Title: Signal recognition particle 14 kDa protein (srp14), Danio rerio

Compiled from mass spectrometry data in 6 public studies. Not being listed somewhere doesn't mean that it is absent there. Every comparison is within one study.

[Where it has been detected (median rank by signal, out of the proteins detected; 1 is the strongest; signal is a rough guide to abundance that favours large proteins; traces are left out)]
PAC2 cells; rank 1700 of 6400 (1 study)
endothelial cells; rank 1000 of 2000 (1 study)
larval trunk; rank 2300 of 5700 (1 study)
liver; rank 2300 of 5200 (1 study)
atrium; rank 2900 of 5300 (1 study)
ventricle; rank 2800 of 5000 (1 study)
sperm; rank 3000 of 4700 (1 study)